## Oryza sativa Long-chain-fatty-acid--CoA ligase (OsJ_02872)

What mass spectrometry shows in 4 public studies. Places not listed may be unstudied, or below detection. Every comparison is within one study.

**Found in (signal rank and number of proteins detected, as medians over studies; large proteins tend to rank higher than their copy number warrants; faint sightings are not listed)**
  seed	#810 of 6000 (1 study)
  leaf	#2000 of 7800 (3 studies, 760 to 2400)

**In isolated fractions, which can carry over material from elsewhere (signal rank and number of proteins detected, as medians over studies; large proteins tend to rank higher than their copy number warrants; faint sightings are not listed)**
  etiolated seedling, plasma membrane	#64 of 1500 (1 study)
  leaf, plasma membrane	#110 of 2000 (1 study)
  leaf sheath, plasma membrane	#250 of 1900 (1 study)